## Homo sapiens B3KTT6 – cDNA FLJ38699 fis, clone KIDNE2002168, highly similar to Short chain 3-hydroxyacyl-CoA dehydrogenase, mitochondrial

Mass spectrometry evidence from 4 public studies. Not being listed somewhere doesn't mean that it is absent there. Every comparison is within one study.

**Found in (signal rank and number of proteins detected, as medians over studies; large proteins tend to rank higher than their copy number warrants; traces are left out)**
SEM cells; rank 380 of 8100 (1 study)
blood platelets; rank 940 of 4100 (1 study)

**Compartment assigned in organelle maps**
mitochondrion; HEK293 cells

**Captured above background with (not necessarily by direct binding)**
TLR7 probe vs IgG control — streptavidin pull-downs of cell-surface proximity-labelled human MEL562 melanoma cells — 45× (n=3)